**Chromosome partition protein Smc (smc) in Pseudomonas putida**

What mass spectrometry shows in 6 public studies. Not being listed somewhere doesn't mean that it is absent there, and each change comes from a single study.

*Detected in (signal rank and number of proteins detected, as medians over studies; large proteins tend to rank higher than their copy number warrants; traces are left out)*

- cultured cells	#1300 of 2600 (4 studies, 1000 to 2100)

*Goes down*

- isoprenol vs no isoprenol [Pseudomonas putida KT2440 strain HGL0496 cultured in M9 glucose medium]: 2.2-fold (n=3)
- isoprenol vs no isoprenol [Pseudomonas putida KT2440 strain HGL0500 cultured in M9 glucose medium]: 3-fold (n=3)
- 24 h vs 8 h in deepwell plates [Pseudomonas putida KT2440 engineered strain 2595]: 2.7-fold (n=3)
- 48 h vs 8 h in tubes [Pseudomonas putida KT2440 engineered strain 2595]: quantified only in tube 8 h (n=3)